## Oryza sativa Importin N-terminal domain-containing protein (OsJ_06714)

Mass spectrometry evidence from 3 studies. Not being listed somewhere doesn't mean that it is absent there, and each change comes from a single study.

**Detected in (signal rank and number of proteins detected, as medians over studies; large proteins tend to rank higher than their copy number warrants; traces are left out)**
- cultured cells: no. 1000 of 1900 (1 study)
- seed: no. 2900 of 6000 (1 study)
- leaf: no. 3400 of 7700 (2 studies, 3200 to 3600)